Plasmodium falciparum Zinc finger protein, putative (PF3D7_1220000) [Q8I5L2]

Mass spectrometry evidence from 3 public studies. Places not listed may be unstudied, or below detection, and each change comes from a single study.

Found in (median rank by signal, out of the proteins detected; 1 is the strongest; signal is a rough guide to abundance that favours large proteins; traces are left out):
  stage V gametocytes [#490 of 2300 (1 study)]
  cultured cells [#2700 of 4100 (1 study)]

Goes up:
  DPL deletion vs wild type, day 6, in Plasmodium falciparum IGP2 gametocytes in cultured human red blood cells: 2.9× (n=4)
  DPL deletion vs wild type, day 9, in Plasmodium falciparum IGP2 gametocytes in cultured human red blood cells: 2.2× (n=4)
  DPL deletion vs wild type, day 12, in Plasmodium falciparum IGP2 gametocytes in cultured human red blood cells: 1.5× (n=4)

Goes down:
  GID1 knockout vs wild type, in Plasmodium falciparum parasites in cultured human red blood cells, whole cell lysate: 1.8× (n=5)
  GID2 knockout vs wild type, in Plasmodium falciparum parasites in cultured human red blood cells, whole cell lysate: 4.9× (n=5)
  GD1 knockout vs wild type, day 3, in Plasmodium falciparum gametocytes in cultured human red blood cells: 1.5× (n=5)
  GD1 knockout vs wild type, day 5, in Plasmodium falciparum gametocytes in cultured human red blood cells: 5.1× (n=5)

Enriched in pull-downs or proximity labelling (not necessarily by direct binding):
  Md1-TurboID with biotin vs untagged wild type, in streptavidin pull-downs from Plasmodium falciparum NF54 gametocytes: 2.6× (n=3)